# SCO6770 (DNA-binding protein), Streptomyces coelicolor

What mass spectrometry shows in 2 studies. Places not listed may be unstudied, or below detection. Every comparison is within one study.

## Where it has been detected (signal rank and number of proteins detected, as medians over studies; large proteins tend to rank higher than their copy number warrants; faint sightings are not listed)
• cultured cells | #1200 of 2000 (2 studies, 990 to 1400)

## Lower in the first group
• Streptomyces coelicolor colonies grown on SFM agar | strain 2H1I vs wild type | 2.8× (n=3)
• Streptomyces coelicolor colonies grown on SFM agar | strain 9H1A vs wild type | 3.3× (n=3)